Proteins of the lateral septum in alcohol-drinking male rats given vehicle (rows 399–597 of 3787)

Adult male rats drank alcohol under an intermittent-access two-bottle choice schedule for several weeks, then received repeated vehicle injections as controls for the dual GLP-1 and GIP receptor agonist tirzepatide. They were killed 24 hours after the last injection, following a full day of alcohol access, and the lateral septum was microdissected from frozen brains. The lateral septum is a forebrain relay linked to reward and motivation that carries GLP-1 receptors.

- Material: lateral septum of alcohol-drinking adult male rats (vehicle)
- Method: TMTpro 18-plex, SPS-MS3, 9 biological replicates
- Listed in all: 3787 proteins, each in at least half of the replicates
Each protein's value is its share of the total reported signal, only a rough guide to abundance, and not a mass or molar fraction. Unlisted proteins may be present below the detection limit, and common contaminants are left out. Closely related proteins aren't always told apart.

{"Gene": "Ppp1r9b", "Protein": "Neurabin-2", "Share (%)": 0.061}
{"Gene": "Rps4x", "Protein": "Small ribosomal subunit protein eS4", "Share (%)": 0.061}
{"Gene": "Camk2d", "Protein": "Calcium/calmodulin-dependent protein kinase type II subunit delta", "Share (%)": 0.061}
{"Gene": "Gars1", "Protein": "Glycine--tRNA ligase", "Share (%)": 0.06}
{"Gene": "Ppme1", "Protein": "Protein phosphatase methylesterase 1", "Share (%)": 0.06}
{"Gene": "Uso1", "Protein": "General vesicular transport factor p115", "Share (%)": 0.06}
{"Gene": "Iqsec1", "Protein": "IQ motif and SEC7 domain-containing protein 1", "Share (%)": 0.06}
{"Gene": "Gsn", "Protein": "Gelsolin", "Share (%)": 0.06}
{"Gene": "Diaph1", "Protein": "Protein diaphanous homolog 1", "Share (%)": 0.06}
{"Gene": "H4c2", "Protein": "Histone H4", "Share (%)": 0.06}
{"Gene": "Glg1", "Protein": "Golgi apparatus protein 1", "Share (%)": 0.06}
{"Gene": "Ndufs4", "Protein": "NADH dehydrogenase [ubiquinone] iron-sulfur protein 4, mitochondrial", "Share (%)": 0.06}
{"Gene": "Acsl6", "Protein": "Long-chain-fatty-acid--CoA ligase 6", "Share (%)": 0.06}
{"Gene": "Tfrc", "Protein": "Transferrin receptor protein 1", "Share (%)": 0.059}
{"Gene": "Clip1", "Protein": "CAP-Gly domain-containing linker protein 1", "Share (%)": 0.059}
{"Gene": "Rars1", "Protein": "Arginine--tRNA ligase, cytoplasmic", "Share (%)": 0.059}
{"Gene": "Dpysl3", "Protein": "Dihydropyrimidinase-related protein 3", "Share (%)": 0.059}
{"Gene": "Rabep1", "Protein": "Rab GTPase-binding effector protein 1", "Share (%)": 0.059}
{"Gene": "Erc1", "Protein": "ELKS/Rab6-interacting/CAST family member 1", "Share (%)": 0.059}
{"Gene": "Slc3a2", "Protein": "Amino acid transporter heavy chain SLC3A2", "Share (%)": 0.059}
{"Gene": "Vdac2", "Protein": "Non-selective voltage-gated ion channel VDAC2", "Share (%)": 0.059}
{"Gene": "Idh1", "Protein": "Isocitrate dehydrogenase [NADP] cytoplasmic", "Share (%)": 0.059}
{"Gene": "Psmd11", "Protein": "26S proteasome non-ATPase regulatory subunit 11", "Share (%)": 0.059}
{"Gene": "Acsf2", "Protein": "Medium-chain acyl-CoA ligase ACSF2, mitochondrial", "Share (%)": 0.059}
{"Gene": "Rap2b", "Protein": "Ras-related protein Rap-2b", "Share (%)": 0.059}
{"Gene": "Tjp1", "Protein": "Tight junction protein ZO-1", "Share (%)": 0.059}
{"Gene": "Snrnp200", "Protein": "U5 small nuclear ribonucleoprotein 200 kDa helicase", "Share (%)": 0.058}
{"Gene": "Bcas1", "Protein": "Breast carcinoma-amplified sequence 1 homolog", "Share (%)": 0.058}
{"Gene": "Vars1", "Protein": "Valine--tRNA ligase", "Share (%)": 0.058}
{"Gene": "Actn4", "Protein": "Alpha-actinin-4", "Share (%)": 0.058}
{"Gene": "Akr1a1", "Protein": "Aldo-keto reductase family 1 member A1", "Share (%)": 0.058}
{"Gene": "Gpx4", "Protein": "Phospholipid hydroperoxide glutathione peroxidase", "Share (%)": 0.058}
{"Gene": "Rps3a", "Protein": "Small ribosomal subunit protein eS1", "Share (%)": 0.058}
{"Gene": "Atp2b4", "Protein": "Plasma membrane calcium-transporting ATPase 4", "Share (%)": 0.058}
{"Gene": "Akap12", "Protein": "A-kinase anchor protein 12", "Share (%)": 0.058}
{"Gene": "Hprt1", "Protein": "Hypoxanthine-guanine phosphoribosyltransferase", "Share (%)": 0.058}
{"Gene": "Atic", "Protein": "Bifunctional purine biosynthesis protein ATIC", "Share (%)": 0.057}
{"Gene": "Reep5", "Protein": "Receptor expression-enhancing protein 5", "Share (%)": 0.057}
{"Gene": "Mthfd1", "Protein": "C-1-tetrahydrofolate synthase, cytoplasmic", "Share (%)": 0.057}
{"Gene": "Nrxn3", "Protein": "Neurexin-3", "Share (%)": 0.057}
{"Gene": "Etfdh", "Protein": "Electron transfer flavoprotein-ubiquinone oxidoreductase, mitochondrial", "Share (%)": 0.057}
{"Gene": "Prkar2a", "Protein": "cAMP-dependent protein kinase type II-alpha regulatory subunit", "Share (%)": 0.057}
{"Gene": "Septin2", "Protein": "Septin-2", "Share (%)": 0.057}
{"Gene": "Pfn1", "Protein": "Profilin-1", "Share (%)": 0.057}
{"Gene": "Samm50", "Protein": "Sorting and assembly machinery component 50 homolog", "Share (%)": 0.057}
{"Gene": "Sacm1l", "Protein": "Phosphatidylinositol-3-phosphatase SAC1", "Share (%)": 0.056}
{"Gene": "Idh2", "Protein": "Isocitrate dehydrogenase [NADP], mitochondrial", "Share (%)": 0.056}
{"Gene": "Hgs", "Protein": "Hepatocyte growth factor-regulated tyrosine kinase substrate", "Share (%)": 0.056}
{"Gene": "Septin4", "Protein": "Septin-4", "Share (%)": 0.056}
{"Gene": "Eef1a1", "Protein": "Elongation factor 1-alpha 1", "Share (%)": 0.056}
{"Gene": "Rnpep", "Protein": "Aminopeptidase B", "Share (%)": 0.056}
{"Gene": "Pls3", "Protein": "Plastin-3", "Share (%)": 0.056}
{"Gene": "Actr2", "Protein": "Actin-related protein 2", "Share (%)": 0.056}
{"Gene": "Sirpa", "Protein": "Tyrosine-protein phosphatase non-receptor type substrate 1", "Share (%)": 0.056}
{"Gene": "Gucy1b1", "Protein": "Guanylate cyclase soluble subunit beta-1", "Share (%)": 0.056}
{"Gene": "Ube2v2", "Protein": "Ubiquitin-conjugating enzyme E2 variant 2", "Share (%)": 0.056}
{"Gene": "Atp2b2", "Protein": "Plasma membrane calcium-transporting ATPase 2", "Share (%)": 0.056}
{"Gene": "Matr3", "Protein": "Matrin-3", "Share (%)": 0.055}
{"Gene": "Csde1", "Protein": "Cold shock domain-containing protein E1", "Share (%)": 0.055}
{"Gene": "Gria1", "Protein": "Glutamate receptor 1", "Share (%)": 0.055}
{"Gene": "Txn", "Protein": "Thioredoxin", "Share (%)": 0.055}
{"Gene": "Sipa1l1", "Protein": "Signal-induced proliferation-associated 1-like protein 1", "Share (%)": 0.055}
{"Gene": "Shank2", "Protein": "SH3 and multiple ankyrin repeat domains protein 2", "Share (%)": 0.055}
{"Gene": "Ncan", "Protein": "Neurocan core protein", "Share (%)": 0.055}
{"Gene": "Dync1li1", "Protein": "Cytoplasmic dynein 1 light intermediate chain 1", "Share (%)": 0.055}
{"Gene": "Lap3", "Protein": "Cytosol aminopeptidase", "Share (%)": 0.055}
{"Gene": "Pabpc1", "Protein": "Polyadenylate-binding protein 1", "Share (%)": 0.055}
{"Gene": "Aak1", "Protein": "AP2-associated protein kinase 1", "Share (%)": 0.055}
{"Gene": "Slc6a11", "Protein": "Sodium- and chloride-dependent GABA transporter 3", "Share (%)": 0.055}
{"Gene": "Gstm5", "Protein": "Glutathione S-transferase Mu 5", "Share (%)": 0.055}
{"Gene": "Rheb", "Protein": "GTP-binding protein Rheb", "Share (%)": 0.055}
{"Gene": "Hadhb", "Protein": "Trifunctional enzyme subunit beta, mitochondrial", "Share (%)": 0.055}
{"Gene": "Dbn1", "Protein": "Drebrin", "Share (%)": 0.055}
{"Gene": "Exoc5", "Protein": "Exocyst complex component 5", "Share (%)": 0.054}
{"Gene": "Rps12", "Protein": "Small ribosomal subunit protein eS12", "Share (%)": 0.054}
{"Gene": "Ist1", "Protein": "IST1 homolog", "Share (%)": 0.054}
{"Gene": "Exoc7", "Protein": "Exocyst complex component 7", "Share (%)": 0.054}
{"Gene": "Hp1bp3", "Protein": "Heterochromatin protein 1-binding protein 3", "Share (%)": 0.054}
{"Gene": "Cdc42", "Protein": "Cell division control protein 42 homolog", "Share (%)": 0.054}
{"Gene": "Eef1g", "Protein": "Elongation factor 1-gamma", "Share (%)": 0.054}
{"Gene": "Add3", "Protein": "Gamma-adducin", "Share (%)": 0.054}
{"Gene": "Aldh7a1", "Protein": "Alpha-aminoadipic semialdehyde dehydrogenase", "Share (%)": 0.054}
{"Gene": "Eif5a", "Protein": "Eukaryotic translation initiation factor 5A-1", "Share (%)": 0.053}
{"Gene": "Efhd2", "Protein": "EF-hand domain-containing protein D2", "Share (%)": 0.053}
{"Gene": "Abi1", "Protein": "Abl interactor 1", "Share (%)": 0.053}
{"Gene": "Pnp", "Protein": "Purine nucleoside phosphorylase", "Share (%)": 0.053}
{"Gene": "Psma7", "Protein": "Proteasome subunit alpha type-7", "Share (%)": 0.053}
{"Gene": "Macroh2a1", "Protein": "Core histone macro-H2A.1", "Share (%)": 0.053}
{"Gene": "Kif2a", "Protein": "Kinesin-like protein KIF2A", "Share (%)": 0.053}
{"Gene": "Cops3", "Protein": "COP9 signalosome complex subunit 3", "Share (%)": 0.053}
{"Gene": "Csrp1", "Protein": "Cysteine and glycine-rich protein 1", "Share (%)": 0.053}
{"Gene": "Gnb5", "Protein": "Guanine nucleotide-binding protein subunit beta-5", "Share (%)": 0.053}
{"Gene": "Arl3", "Protein": "ADP-ribosylation factor-like protein 3", "Share (%)": 0.053}
{"Gene": "Gja1", "Protein": "Gap junction alpha-1 protein", "Share (%)": 0.053}
{"Gene": "Mink1", "Protein": "Misshapen-like kinase 1", "Share (%)": 0.053}
{"Gene": "Ppib", "Protein": "Peptidyl-prolyl cis-trans isomerase B", "Share (%)": 0.053}
{"Gene": "Wdr44", "Protein": "WD repeat-containing protein 44", "Share (%)": 0.053}
{"Gene": "Usp7", "Protein": "Ubiquitin carboxyl-terminal hydrolase 7", "Share (%)": 0.053}
{"Gene": "Napa", "Protein": "Alpha-soluble NSF attachment protein", "Share (%)": 0.052}
{"Gene": "Anks1b", "Protein": "Ankyrin repeat and sterile alpha motif domain-containing protein 1B", "Share (%)": 0.052}
{"Gene": "Rps25", "Protein": "Small ribosomal subunit protein eS25", "Share (%)": 0.052}
{"Gene": "Htt", "Protein": "Huntingtin", "Share (%)": 0.052}
{"Gene": "Ogdhl", "Protein": "2-oxoglutarate dehydrogenase-like, mitochondrial", "Share (%)": 0.052}
{"Gene": "Phyhipl", "Protein": "Phytanoyl-CoA hydroxylase-interacting protein-like", "Share (%)": 0.052}
{"Gene": "Cdk5", "Protein": "Cyclin-dependent kinase 5", "Share (%)": 0.052}
{"Gene": "Sorbs2", "Protein": "Sorbin and SH3 domain-containing protein 2", "Share (%)": 0.052}
{"Gene": "Sars1", "Protein": "Serine--tRNA ligase, cytoplasmic", "Share (%)": 0.051}
{"Gene": "Cldn11", "Protein": "Claudin-11", "Share (%)": 0.051}
{"Gene": "Acad9", "Protein": "Complex I assembly factor ACAD9, mitochondrial", "Share (%)": 0.051}
{"Gene": "Ddx1", "Protein": "ATP-dependent RNA helicase DDX1", "Share (%)": 0.051}
{"Gene": "Dpp3", "Protein": "Dipeptidyl peptidase 3", "Share (%)": 0.051}
{"Gene": "Dlg3", "Protein": "Disks large homolog 3", "Share (%)": 0.051}
{"Gene": "Rtn3", "Protein": "Reticulon-3", "Share (%)": 0.051}
{"Gene": "Akap5", "Protein": "A-kinase anchor protein 5", "Share (%)": 0.051}
{"Gene": "Ppp1r7", "Protein": "Protein phosphatase 1 regulatory subunit 7", "Share (%)": 0.051}
{"Gene": "Cacna2d2", "Protein": "Voltage-dependent calcium channel subunit alpha-2/delta-2", "Share (%)": 0.051}
{"Gene": "Rpl7a", "Protein": "Large ribosomal subunit protein eL8", "Share (%)": 0.051}
{"Gene": "Plcl1", "Protein": "Inactive phospholipase C-like protein 1", "Share (%)": 0.051}
{"Gene": "Vcan", "Protein": "Versican core protein", "Share (%)": 0.051}
{"Gene": "Uggt1", "Protein": "UDP-glucose:glycoprotein glucosyltransferase 1", "Share (%)": 0.051}
{"Gene": "Grin2b", "Protein": "Glutamate receptor ionotropic, NMDA 2B", "Share (%)": 0.051}
{"Gene": "Sec31a", "Protein": "Protein transport protein Sec31A", "Share (%)": 0.051}
{"Gene": "Tars1", "Protein": "Threonine--tRNA ligase 1, cytoplasmic", "Share (%)": 0.05}
{"Gene": "Rims1", "Protein": "Regulating synaptic membrane exocytosis protein 1", "Share (%)": 0.05}
{"Gene": "Gak", "Protein": "Cyclin-G-associated kinase", "Share (%)": 0.05}
{"Gene": "Snca", "Protein": "Alpha-synuclein", "Share (%)": 0.05}
{"Gene": "Rps9", "Protein": "Small ribosomal subunit protein uS4", "Share (%)": 0.05}
{"Gene": "Auh", "Protein": "Methylglutaconyl-CoA hydratase, mitochondrial", "Share (%)": 0.05}
{"Gene": "Thop1", "Protein": "Thimet oligopeptidase", "Share (%)": 0.05}
{"Gene": "Prkcd", "Protein": "Protein kinase C delta type", "Share (%)": 0.05}
{"Gene": "Slc17a7", "Protein": "Vesicular glutamate transporter 1", "Share (%)": 0.05}
{"Gene": "Grin1", "Protein": "Glutamate receptor ionotropic, NMDA 1", "Share (%)": 0.05}
{"Gene": "Snd1", "Protein": "Staphylococcal nuclease domain-containing protein 1", "Share (%)": 0.049}
{"Gene": "Slk", "Protein": "STE20-like serine/threonine-protein kinase", "Share (%)": 0.049}
{"Gene": "Nsfl1c", "Protein": "NSFL1 cofactor p47", "Share (%)": 0.049}
{"Gene": "Tubb5", "Protein": "Tubulin beta-5 chain", "Share (%)": 0.049}
{"Gene": "Acot7", "Protein": "Cytosolic acyl coenzyme A thioester hydrolase", "Share (%)": 0.049}
{"Gene": "Fnbp1", "Protein": "Formin-binding protein 1", "Share (%)": 0.049}
{"Gene": "Gad1", "Protein": "Glutamate decarboxylase 1", "Share (%)": 0.049}
{"Gene": "Rapgef2", "Protein": "Rap guanine nucleotide exchange factor 2", "Share (%)": 0.049}
{"Gene": "Elp1", "Protein": "Elongator complex protein 1", "Share (%)": 0.049}
{"Gene": "Sncb", "Protein": "Beta-synuclein", "Share (%)": 0.049}
{"Gene": "Prkca", "Protein": "Protein kinase C alpha type", "Share (%)": 0.049}
{"Gene": "Pa2g4", "Protein": "Proliferation-associated protein 2G4", "Share (%)": 0.049}
{"Gene": "Arhgap35", "Protein": "Rho GTPase-activating protein 35", "Share (%)": 0.049}
{"Gene": "Prkar1a", "Protein": "cAMP-dependent protein kinase type I-alpha regulatory subunit", "Share (%)": 0.049}
{"Gene": "Snx5", "Protein": "Sorting nexin-5", "Share (%)": 0.049}
{"Gene": "Agap2", "Protein": "Arf-GAP with GTPase, ANK repeat and PH domain-containing protein 2", "Share (%)": 0.049}
{"Gene": "Eif3b", "Protein": "Eukaryotic translation initiation factor 3 subunit B", "Share (%)": 0.049}
{"Gene": "Nptxr", "Protein": "Neuronal pentraxin receptor", "Share (%)": 0.048}
{"Gene": "Shank1", "Protein": "SH3 and multiple ankyrin repeat domains protein 1", "Share (%)": 0.048}
{"Gene": "Psmd13", "Protein": "26S proteasome non-ATPase regulatory subunit 13", "Share (%)": 0.048}
{"Gene": "Rad23b", "Protein": "UV excision repair protein RAD23 homolog B", "Share (%)": 0.048}
{"Gene": "Rhoa", "Protein": "Transforming protein RhoA", "Share (%)": 0.048}
{"Gene": "Nme1", "Protein": "Nucleoside diphosphate kinase A", "Share (%)": 0.048}
{"Gene": "Cntnap1", "Protein": "Contactin-associated protein 1", "Share (%)": 0.048}
{"Gene": "Camk1", "Protein": "Calcium/calmodulin-dependent protein kinase type 1", "Share (%)": 0.048}
{"Gene": "Alcam", "Protein": "CD166 antigen", "Share (%)": 0.048}
{"Gene": "Ptges3", "Protein": "Prostaglandin E synthase 3", "Share (%)": 0.048}
{"Gene": "Pdia4", "Protein": "Protein disulfide-isomerase A4", "Share (%)": 0.048}
{"Gene": "A1i3", "Protein": "Alpha-1-inhibitor 3", "Share (%)": 0.048}
{"Gene": "Anxa3", "Protein": "Annexin A3", "Share (%)": 0.047}
{"Gene": "Tpm1", "Protein": "Tropomyosin alpha-1 chain", "Share (%)": 0.047}
{"Gene": "Gpr158", "Protein": "Metabotropic glycine receptor", "Share (%)": 0.047}
{"Gene": "Nrcam", "Protein": "Neuronal cell adhesion molecule", "Share (%)": 0.047}
{"Gene": "Rac1", "Protein": "Ras-related C3 botulinum toxin substrate 1", "Share (%)": 0.047}
{"Gene": "Hsd17b10", "Protein": "3-hydroxyacyl-CoA dehydrogenase type-2", "Share (%)": 0.047}
{"Gene": "Hp", "Protein": "Haptoglobin", "Share (%)": 0.047}
{"Gene": "Gucy1a2", "Protein": "Guanylate cyclase soluble subunit alpha-2", "Share (%)": 0.047}
{"Gene": "Hyou1", "Protein": "Hypoxia up-regulated protein 1", "Share (%)": 0.047}
{"Gene": "Ptprs", "Protein": "Receptor-type tyrosine-protein phosphatase S", "Share (%)": 0.047}
{"Gene": "Sgip1", "Protein": "SH3-containing GRB2-like protein 3-interacting protein 1", "Share (%)": 0.047}
{"Gene": "Septin8", "Protein": "Septin-8", "Share (%)": 0.047}
{"Gene": "Gnaz", "Protein": "Guanine nucleotide-binding protein G(z) subunit alpha", "Share (%)": 0.047}
{"Gene": "Mag", "Protein": "Myelin-associated glycoprotein", "Share (%)": 0.047}
{"Gene": "Hnrnpk", "Protein": "Heterogeneous nuclear ribonucleoprotein K", "Share (%)": 0.047}
{"Gene": "Pmpca", "Protein": "Mitochondrial-processing peptidase subunit alpha", "Share (%)": 0.047}
{"Gene": "Dlg1", "Protein": "Disks large homolog 1", "Share (%)": 0.046}
{"Gene": "Asap1", "Protein": "Arf-GAP with SH3 domain, ANK repeat and PH domain-containing protein 1", "Share (%)": 0.046}
{"Gene": "Stub1", "Protein": "E3 ubiquitin-protein ligase CHIP", "Share (%)": 0.046}
{"Gene": "Trim28", "Protein": "Transcription intermediary factor 1-beta", "Share (%)": 0.046}
{"Gene": "Ap1m1", "Protein": "AP-1 complex subunit mu-1", "Share (%)": 0.046}
{"Gene": "Atp5pd", "Protein": "ATP synthase peripheral stalk subunit d, mitochondrial", "Share (%)": 0.046}
{"Gene": "Inpp4a", "Protein": "Inositol polyphosphate-4-phosphatase type I A", "Share (%)": 0.046}
{"Gene": "Kars1", "Protein": "Lysine--tRNA ligase", "Share (%)": 0.046}
{"Gene": "Cpne7", "Protein": "Copine-7", "Share (%)": 0.046}
{"Gene": "Mfn2", "Protein": "Mitofusin-2", "Share (%)": 0.046}
{"Gene": "Sdhb", "Protein": "Succinate dehydrogenase [ubiquinone] iron-sulfur subunit, mitochondrial", "Share (%)": 0.046}
{"Gene": "Sugt1", "Protein": "Protein SGT1 homolog", "Share (%)": 0.046}
{"Gene": "Prepl", "Protein": "Prolyl endopeptidase-like", "Share (%)": 0.046}
{"Gene": "Negr1", "Protein": "Neuronal growth regulator 1", "Share (%)": 0.045}
{"Gene": "Otub1", "Protein": "Ubiquitin thioesterase OTUB1", "Share (%)": 0.045}
{"Gene": "Trim2", "Protein": "Tripartite motif-containing protein 2", "Share (%)": 0.045}
{"Gene": "Dars1", "Protein": "Aspartate--tRNA ligase, cytoplasmic", "Share (%)": 0.045}
{"Gene": "Prkcb", "Protein": "Protein kinase C beta type", "Share (%)": 0.045}
{"Gene": "Blmh", "Protein": "Bleomycin hydrolase", "Share (%)": 0.045}
{"Gene": "Rab3gap2", "Protein": "Rab3 GTPase-activating protein non-catalytic subunit", "Share (%)": 0.045}
{"Gene": "Gstm1", "Protein": "Glutathione S-transferase Mu 1", "Share (%)": 0.045}
{"Gene": "Gclc", "Protein": "Glutamate--cysteine ligase catalytic subunit", "Share (%)": 0.045}